**ZEAMMB73_Zm00001d049187 (6-phosphogluconate dehydrogenase, decarboxylating) in Zea mays [K7TVZ1]**

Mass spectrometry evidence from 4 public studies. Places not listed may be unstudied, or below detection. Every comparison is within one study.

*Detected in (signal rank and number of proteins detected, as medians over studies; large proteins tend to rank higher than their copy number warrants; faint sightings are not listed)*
- root [rank 190 of 1600 (2 studies, 71 to 310)]
- embryo [rank 850 of 1700 (1 study)]

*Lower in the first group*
- RuBisCO-depleted leaf extracts of maize inbred B73 | drought (10 days) vs well-watered, in inbred B73 | 2x (n=3)